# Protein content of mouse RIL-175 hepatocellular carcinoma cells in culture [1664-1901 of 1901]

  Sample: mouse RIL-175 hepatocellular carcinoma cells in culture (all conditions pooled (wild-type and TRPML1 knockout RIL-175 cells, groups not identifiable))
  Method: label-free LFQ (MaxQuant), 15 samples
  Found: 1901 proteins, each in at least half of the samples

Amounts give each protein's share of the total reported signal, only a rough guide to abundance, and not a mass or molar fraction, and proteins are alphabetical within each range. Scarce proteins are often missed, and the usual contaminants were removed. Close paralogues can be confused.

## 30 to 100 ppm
  Aacs (Acetoacetyl-CoA synthetase) [Q9D2R0]
  Acaca (Acetyl-CoA carboxylase 1) [Q5SWU9]
  Aco1 (Cytoplasmic aconitate hydratase) [P28271]
  Ahctf1 (Protein ELYS) [Q8CJF7]
  Akr7a2 (Aflatoxin B1 aldehyde reductase member 2) [Q8CG76]
  Ampd2 (AMP deaminase 2) [Q9DBT5]
  Anln (Anillin) [Q8K298]
  Ap1g1 (AP-1 complex subunit gamma-1) [P22892]
  Ap2a2 (AP-2 complex subunit alpha-2) [P17427]
  Arfgap1 (ADP-ribosylation factor GTPase-activating protein 1) [Q9EPJ9]
  Arl3 (ADP-ribosylation factor-like protein 3) [Q9WUL7]
  Arl6ip5 (PRA1 family protein 3) [Q8R5J9]
  Arpin (Arpin) [Q9D0A3]
  Asph (Aspartyl/asparaginyl beta-hydroxylase) [Q8BSY0]
  Atl3 (Atlastin-3) [Q91YH5]
  Atp13a1 (Endoplasmic reticulum transmembrane helix translocase) [Q9EPE9]
  Atp6v1f (V-type proton ATPase subunit F) [Q9D1K2]
  Atrx (Transcriptional regulator ATRX) [Q61687]
  Baiap2 (BAR/IMD domain-containing adapter protein 2) [Q8BKX1]
  Bcar1 (Breast cancer anti-estrogen resistance protein 1) [Q61140]
  Brix1 (Ribosome biogenesis protein BRX1 homolog) [Q9DCA5]
  Cab39 (Calcium-binding protein 39) [Q06138]
  Capn1 (Calpain-1 catalytic subunit) [O35350]
  Carm1 (Histone-arginine methyltransferase CARM1) [Q9WVG6]
  Cbx1 (Chromobox protein homolog 1) [P83917]
  Ccdc86 (Coiled-coil domain-containing protein 86) [Q9JJ89]
  Cdc42bpb (Serine/threonine-protein kinase MRCK beta) [Q7TT50]
  Cdh17 (Cadherin-17) [Q9R100]
  Chaf1b (Chromatin assembly factor 1 subunit B) [Q9D0N7]
  Champ1 (Chromosome alignment-maintaining phosphoprotein 1) [Q8K327]
  Chchd4 (Mitochondrial intermembrane space import and assembly protein 40) [Q8VEA4]
  Cherp (Calcium homeostasis endoplasmic reticulum protein) [Q8CGZ0]
  Cluh (Clustered mitochondria protein homolog) [Q5SW19]
  Cmss1 (Protein CMSS1) [Q9CZT6]
  Cope (Coatomer subunit epsilon) [O89079]
  Cops5 (COP9 signalosome complex subunit 5) [O35864]
  Cpsf2 (Cleavage and polyadenylation specificity factor subunit 2) [O35218]
  Cpsf3 (Cleavage and polyadenylation specificity factor subunit 3) [Q9QXK7]
  Cpsf7 (Cleavage and polyadenylation specificity factor subunit 7) [Q8BTV2]
  Cpt1a (Carnitine O-palmitoyltransferase 1, liver isoform) [P97742]
  Cryz (Quinone oxidoreductase) [P47199]
  Ctnnbl1 (Beta-catenin-like protein 1) [Q9CWL8]
  Decr1 (2,4-dienoyl-CoA reductase [(3E)-enoyl-CoA-producing], mitochondrial) [Q9CQ62]
  Dis3 (Exosome complex exonuclease RRP44) [Q9CSH3]
  Dnm1l (Dynamin-1-like protein) [Q8K1M6]
  Dock7 (Dedicator of cytokinesis protein 7) [Q8R1A4]
  Dync1li2 (Cytoplasmic dynein 1 light intermediate chain 2) [Q6PDL0]
  Ech1 (Delta(3,5)-Delta(2,4)-dienoyl-CoA isomerase, mitochondrial) [O35459]
  Emc2 (ER membrane protein complex subunit 2) [Q9CRD2]
  Emg1 (Ribosomal RNA small subunit methyltransferase NEP1) [O35130]
  Eml2 (Echinoderm microtubule-associated protein-like 2) [Q7TNG5]
  Ermp1 (Endoplasmic reticulum metallopeptidase 1) [Q3UVK0]
  Exosc10 (Exosome complex component 10) [P56960]
  Exosc5 (Exosome complex component RRP46) [Q9CRA8]
  Fah (Fumarylacetoacetase) [P35505]
  Fam98b (Protein FAM98B) [Q80VD1]
  Fhl3 (Four and a half LIM domains protein 3) [Q9R059]
  Flnc (Filamin-C) [Q8VHX6]
  Fscn1 (Fascin) [Q61553]
  Gatad2a (Transcriptional repressor p66 alpha) [Q8CHY6]
  Gemin5 (Gem-associated protein 5) [Q8BX17]
  Glyr1 (Cytokine-like nuclear factor N-PAC) [Q922P9]
  Gnl1 (Guanine nucleotide-binding protein-like 1) [P36916]
  Gnl3 (Guanine nucleotide-binding protein-like 3) [Q8CI11]
  Hccs (Holocytochrome c-type synthase) [P53702]
  Hdac1 (Histone deacetylase 1) [O09106]
  Heatr3 (HEAT repeat-containing protein 3) [Q8BQM4]
  Hells (Lymphocyte-specific helicase) [Q60848]
  Hibch (3-hydroxyisobutyryl-CoA hydrolase, mitochondrial) [Q8QZS1]
  Ik (Protein Red) [Q9Z1M8]
  Ilk (Scaffold protein ILK) [O55222]
  Isy1 (Pre-mRNA-splicing factor ISY1 homolog) [Q69ZQ2]
  Itgb4 (Integrin beta-4) [A2A863]
  Kif4 (Chromosome-associated kinesin KIF4) [P33174]
  Krr1 (KRR1 small subunit processome component homolog) [Q8BGA5]
  Lman1 (Protein ERGIC-53) [Q9D0F3]
  Lman2 (Vesicular integral-membrane protein VIP36) [Q9DBH5]
  Lrrc40 (Leucine-rich repeat-containing protein 40) [Q9CRC8]
  Lrrc47 (Leucine-rich repeat-containing protein 47) [Q505F5]
  Luc7l (Putative RNA-binding protein Luc7-like 1) [Q9CYI4]
  Mak16 (Protein MAK16 homolog) [Q8BGS0]
  Micu1 (Calcium uptake protein 1, mitochondrial) [Q8VCX5]
  Mmut (Methylmalonyl-CoA mutase, mitochondrial) [P16332]
  Mov10 (Putative helicase MOV-10) [P23249]
  Mprip (Myosin phosphatase Rho-interacting protein) [P97434]
  Mrpl1 (Large ribosomal subunit protein uL1m) [Q99N96]
  Mrpl11 (Large ribosomal subunit protein uL11m) [Q9CQF0]
  Mrps23 (Small ribosomal subunit protein mS23) [Q8VE22]
  Mrps26 (Small ribosomal subunit protein mS26) [Q80ZS3]
  Mrps35 (Small ribosomal subunit protein mS35) [Q8BJZ4]
  Mrps9 (Small ribosomal subunit protein uS9m) [Q9D7N3]
  Mtx1 (Metaxin-1) [P47802]
  Mtx2 (Metaxin-2) [O88441]
  Mvd (Diphosphomevalonate decarboxylase) [Q99JF5]
  Ndufa12 (NADH dehydrogenase [ubiquinone] 1 alpha subcomplex subunit 12) [Q7TMF3]
  Ndufab1 (Acyl carrier protein, mitochondrial) [Q9CR21]
  Ndufaf2 (NADH dehydrogenase [ubiquinone] 1 alpha subcomplex assembly factor 2) [Q59J78]
  Ndufb1 (NADH dehydrogenase [ubiquinone] 1 beta subcomplex subunit 1) [P0DN34]
  Ndufb10 (NADH dehydrogenase [ubiquinone] 1 beta subcomplex subunit 10) [Q9DCS9]
  Ndufc2 (NADH dehydrogenase [ubiquinone] 1 subunit C2) [Q9CQ54]
  Ndufv2 (NADH dehydrogenase [ubiquinone] flavoprotein 2, mitochondrial) [Q9D6J6]
  Nit1 (Deaminated glutathione amidase) [Q8VDK1]
  Nit2 (Omega-amidase NIT2) [Q9JHW2]
  Nln (Neurolysin, mitochondrial) [Q91YP2]
  Nol10 (Nucleolar protein 10) [Q5RJG1]
  Nol7 (U3 small nucleolar RNA-associated protein NOL7) [Q9D7Z3]
  Nop14 (Nucleolar protein 14) [Q8R3N1]
  Nt5c (5'(3')-deoxyribonucleotidase, cytosolic type) [Q9JM14]
  Nup133 (Nuclear pore complex protein Nup133) [Q8R0G9]
  Nxf1 (Nuclear RNA export factor 1) [Q99JX7]
  Papss1 (Bifunctional 3'-phosphoadenosine 5'-phosphosulfate synthase 1) [Q60967]
  Pcmt1 (Protein-L-isoaspartate(D-aspartate) O-methyltransferase) [P23506]
  Pdcd2 (Programmed cell death protein 2) [P46718]
  Pds5b (Sister chromatid cohesion protein PDS5 homolog B) [Q4VA53]
  Pgrmc2 (Membrane-associated progesterone receptor component 2) [Q80UU9]
  Pla2g4a (Cytosolic phospholipase A2) [P47713]
  Plaa (Phospholipase A-2-activating protein) [P27612]
  Plrg1 (Pleiotropic regulator 1) [Q922V4]
  Pno1 (RNA-binding protein PNO1) [Q9CPS7]
  Ppp3ca (Protein phosphatase 3 catalytic subunit alpha) [P63328]
  Ppp4r3b (Serine/threonine-protein phosphatase 4 regulatory subunit 3B) [Q922R5]
  Prkar2a (cAMP-dependent protein kinase type II-alpha regulatory subunit) [P12367]
  Prpsap1 (Phosphoribosyl pyrophosphate synthase-associated protein 1) [Q9D0M1]
  Psmg1 (Proteasome assembly chaperone 1) [Q9JK23]
  Ptbp3 (Polypyrimidine tract-binding protein 3) [Q8BHD7]
  Ptcd3 (Small ribosomal subunit protein mS39) [Q14C51]
  Ptpn11 (Tyrosine-protein phosphatase non-receptor type 11) [P35235]
  Ptpn23 (Tyrosine-protein phosphatase non-receptor type 23) [Q6PB44]
  Pum3 (Pumilio homolog 3) [Q8BKS9]
  Q6PIU9 (Uncharacterized protein FLJ45252 homolog)
  Qki (KH domain-containing RNA-binding protein QKI) [Q9QYS9]
  Rab34 (Ras-related protein Rab-34) [Q64008]
  Rab5b (Ras-related protein Rab-5B) [P61021]
  Rad21 (Double-strand-break repair protein rad21 homolog) [Q61550]
  Rap2c (Ras-related protein Rap-2c) [Q8BU31]
  Rdh10 (Retinol dehydrogenase 10) [Q8VCH7]
  Rfc2 (Replication factor C subunit 2) [Q9WUK4]
  Rfc3 (Replication factor C subunit 3) [Q8R323]
  Rfc4 (Replication factor C subunit 4) [Q99J62]
  Rin1 (Ras and Rab interactor 1) [Q921Q7]
  RO60 (RNA-binding protein Ro60) [O08848]
  Rpl7l1 (Large ribosomal subunit protein uL30-like 1) [Q9D8M4]
  Rrp15 (RRP15-like protein) [Q9CYX7]
  Rrp7a (Ribosomal RNA-processing protein 7 homolog A) [Q9D1C9]
  Rrp9 (U3 small nucleolar RNA-interacting protein 2) [Q91WM3]
  Samm50 (Sorting and assembly machinery component 50 homolog) [Q8BGH2]
  Scamp1 (Secretory carrier-associated membrane protein 1) [Q8K021]
  Sec16a (Protein transport protein Sec16A) [E9QAT4]
  Serpinb1a (Leukocyte elastase inhibitor A) [Q9D154]
  Sh3pxd2b (SH3 and PX domain-containing protein 2B) [A2AAY5]
  Slc7a6 (Y+L amino acid transporter 2) [Q8BGK6]
  Slirp (SRA stem-loop-interacting RNA-binding protein, mitochondrial) [Q9D8T7]
  Smu1 (WD40 repeat-containing protein SMU1) [Q3UKJ7]
  Snx27 (Sorting nexin-27) [Q3UHD6]
  Snx4 (Sorting nexin-4) [Q91YJ2]
  Snx9 (Sorting nexin-9) [Q91VH2]
  Srpk1 (SRSF protein kinase 1) [O70551]
  Srsf9 (Serine/arginine-rich splicing factor 9) [Q9D0B0]
  Steap1 (STEAP1 protein) [Q9CWR7]
  Tars2 (Threonine--tRNA ligase, mitochondrial) [Q3UQ84]
  Thoc7 (THO complex subunit 7 homolog) [Q7TMY4]
  Tm9sf4 (Transmembrane 9 superfamily member 4) [Q8BH24]
  Tmem214 (Transmembrane protein 214) [Q8BM55]
  Tmem63a (Mechanosensitive cation channel TMEM63A) [Q91YT8]
  Trip10 (Cdc42-interacting protein 4) [Q8CJ53]
  Trmt2a (tRNA (uracil-5-)-methyltransferase homolog A) [Q8BNV1]
  Tyms (Thymidylate synthase) [P07607]
  Uba6 (Ubiquitin-like modifier-activating enzyme 6) [Q8C7R4]
  Uchl3 (Ubiquitin carboxyl-terminal hydrolase isozyme L3) [Q9JKB1]
  Ufd1 (Ubiquitin recognition factor in ER-associated degradation protein 1) [P70362]
  Usp10 (Ubiquitin carboxyl-terminal hydrolase 10) [P52479]
  Usp39 (Ubiquitin carboxyl-terminal hydrolase 39) [Q3TIX9]
  Usp7 (Ubiquitin carboxyl-terminal hydrolase 7) [Q6A4J8]
  Utp15 (U3 small nucleolar RNA-associated protein 15 homolog) [Q8C7V3]
  Utp18 (U3 small nucleolar RNA-associated protein 18 homolog) [Q5SSI6]
  Utp20 (Small subunit processome component 20 homolog) [Q5XG71]
  Utp3 (Something about silencing protein 10) [Q9JI13]
  Utp4 (U3 small nucleolar RNA-associated protein 4 homolog) [Q8R2N2]
  Washc2 (WASH complex subunit 2) [Q6PGL7]
  Wasl (Actin nucleation-promoting factor WASL) [Q91YD9]
  Wbp2 (WW domain-binding protein 2) [P97765]
  Wdr3 (WD repeat-containing protein 3) [Q8BHB4]
  Wtap (Pre-mRNA-splicing regulator WTAP) [Q9ER69]
  Yme1l1 (ATP-dependent zinc metalloprotease YME1L1) [O88967]
  Zc3h11a (Zinc finger CCCH domain-containing protein 11A) [Q6NZF1]
  Zc3h15 (Zinc finger CCCH domain-containing protein 15) [Q3TIV5]
  Zc3h4 (Zinc finger CCCH domain-containing protein 4) [Q6ZPZ3]
  Zfpl1 (Zinc finger protein-like 1) [Q9DB43]
  Znf706 (Zinc finger protein 706) [Q9D115]
  Zranb2 (Zinc finger Ran-binding domain-containing protein 2) [Q9R020]

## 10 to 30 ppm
  Adpgk (ADP-dependent glucokinase) [Q8VDL4]
  Apmap (Adipocyte plasma membrane-associated protein) [Q9D7N9]
  Arhgef1 (Rho guanine nucleotide exchange factor 1) [Q61210]
  Baz1b (Tyrosine-protein kinase BAZ1B) [Q9Z277]
  Birc6 (Dual E2 ubiquitin-conjugating enzyme/E3 ubiquitin-protein ligase BIRC6) [O88738]
  Blmh (Bleomycin hydrolase) [Q8R016]
  Cebpz (CCAAT/enhancer-binding protein zeta) [P53569]
  Chmp5 (Charged multivesicular body protein 5) [Q9D7S9]
  Clca3a1 (Calcium-activated chloride channel regulator 3A-1) [Q9QX15]
  Creb1/Atf1 (Cyclic AMP-responsive element-binding protein 1) [Q01147]
  Cstf3 (Cleavage stimulation factor subunit 3) [Q99LI7]
  Cul5 (Cullin-5) [Q9D5V5]
  Cyp2s1 (Cytochrome P450 2S1) [Q9DBX6]
  Dad1 (Dolichyl-diphosphooligosaccharide--protein glycosyltransferase subunit DAD1) [P61804]
  Dido1 (Death-inducer obliterator 1) [Q8C9B9]
  Elp3 (Elongator complex protein 3) [Q9CZX0]
  Esf1 (ESF1 homolog) [Q3V1V3]
  Gcdh (Glutaryl-CoA dehydrogenase, mitochondrial) [Q60759]
  Git1 (ARF GTPase-activating protein GIT1) [Q68FF6]
  Gmppb (Mannose-1-phosphate guanylyltransferase catalytic subunit beta) [Q8BTZ7]
  Gpt2 (Alanine aminotransferase 2) [Q8BGT5]
  Mcts1 (Malignant T-cell-amplified sequence 1) [Q9DB27]
  Mki67 (Proliferation marker protein Ki-67) [E9PVX6]
  Mrpl39 (Large ribosomal subunit protein mL39) [Q9JKF7]
  Mrpl46 (Large ribosomal subunit protein mL46) [Q9EQI8]
  Mrpl49 (Large ribosomal subunit protein mL49) [Q9CQ40]
  Mrps7 (Small ribosomal subunit protein uS7m) [Q80X85]
  Ndufb9 (NADH dehydrogenase [ubiquinone] 1 beta subcomplex subunit 9) [Q9CQJ8]
  Ngdn (Neuroguidin) [Q9DB96]
  Pds5a (Sister chromatid cohesion protein PDS5 homolog A) [Q6A026]
  Pogz (Pogo transposable element with ZNF domain) [Q8BZH4]
  Pole3 (DNA polymerase epsilon subunit 3) [Q9JKP7]
  Ppfibp1 (Liprin-beta-1) [Q8C8U0]
  Ppp1r7 (Protein phosphatase 1 regulatory subunit 7) [Q3UM45]
  Prpf31 (U4/U6 small nuclear ribonucleoprotein Prp31) [Q8CCF0]
  Psmg2 (Proteasome assembly chaperone 2) [Q9EST4]
  Racgap1 (Rac GTPase-activating protein 1) [Q9WVM1]
  Rida (2-iminobutanoate/2-iminopropanoate deaminase) [P52760]
  Rpa1 (Replication protein A 70 kDa DNA-binding subunit) [Q8VEE4]
  Sec63 (Translocation protein SEC63 homolog) [Q8VHE0]
  Smad2/Smad3/Smad9 (Mothers against decapentaplegic homolog 2) [Q62432]
  Spag7 (Sperm-associated antigen 7) [Q7TNE3]
  Tbl1x (F-box-like/WD repeat-containing protein TBL1X) [Q9QXE7]
  Tkfc (Triokinase/FMN cyclase) [Q8VC30]
  Tnpo2 (Transportin-2) [Q99LG2]
  Tsr1 (Pre-rRNA-processing protein TSR1 homolog) [Q5SWD9]
  Wdr18 (WD repeat-containing protein 18) [Q4VBE8]
  Wdr75 (WD repeat-containing protein 75) [Q3U821]